== Protein FIP2 (FIP2), Arabidopsis thaliana ==

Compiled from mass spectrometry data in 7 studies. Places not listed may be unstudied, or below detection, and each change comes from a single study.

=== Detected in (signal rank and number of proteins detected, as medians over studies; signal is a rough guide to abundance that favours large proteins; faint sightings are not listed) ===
whole plant: no. 7000 of 10000 (1 study)

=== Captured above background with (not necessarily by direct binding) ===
VRN1-FLAG line #37 IP vs IP in wild type without the transgene, in anti-FLAG immunoprecipitates from crosslinked nuclei of Arabidopsis thaliana seedlings: 5.9× (n=2)
PININ-TurboID vs TurboID-YFP control, in streptavidin pull-downs from 10-day-old Arabidopsis thaliana seedlings: quantified only in PININ-TurboID (n=3)
ERC1-TurboID pull-down vs TurboID alone, in streptavidin pull-downs of biotinylated proteins from Arabidopsis thaliana seedlings expressing TurboID: quantified only in ERC1-TurboID (n=3)
histone H2B-TurboID pull-down vs nuclear TurboID-YFP control, in biotin-labelled streptavidin pull-downs from transgenic Arabidopsis thaliana seedlings expressing nuclear TurboID-YFP: 2.8× (n=3)
AP1 pull-down vs YFP alone, in GFP-trap pull-downs from nuclei of Arabidopsis thaliana shoot tissue: 5× (n=3)
CHR4 pull-down vs YFP alone, in GFP-trap pull-downs from nuclei of Arabidopsis thaliana shoot tissue: 13× (n=3)

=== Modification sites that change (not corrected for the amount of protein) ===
S105 phosphorylation (O23550): phosphite vs phosphate-starved, in Arabidopsis thaliana suspension cell cultures: 3.8× higher (n=3)
S105 phosphorylation (O23550): phosphate vs phosphite, in Arabidopsis thaliana suspension cell cultures: 12× lower (n=3)
S83 phosphorylation (O23550): phosphate vs phosphite, in Arabidopsis thaliana suspension cell cultures: 9.6× higher (n=3)